Arabidopsis thaliana At2g05790, O-Glycosyl hydrolases family 17 protein

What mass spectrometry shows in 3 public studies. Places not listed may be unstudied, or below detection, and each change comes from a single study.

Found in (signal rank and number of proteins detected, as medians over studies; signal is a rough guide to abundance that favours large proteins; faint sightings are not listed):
• cultured cells  no. 1400 of 2800 (1 study)
• whole plant  no. 3500 of 10000 (1 study)
• cell suspension culture  no. 3100 of 4800 (1 study)